rgb-1 Protein phosphatase PP2A regulatory subunit B in Neurospora crassa

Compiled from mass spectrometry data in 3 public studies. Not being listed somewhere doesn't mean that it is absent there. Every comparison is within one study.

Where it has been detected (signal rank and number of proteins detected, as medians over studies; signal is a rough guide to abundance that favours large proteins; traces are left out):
mycelium: rank 740 of 3600 (1 study)
conidia: rank 760 of 3600 (1 study)
cultured cells: rank 840 of 3200 (2 studies, 780 to 890)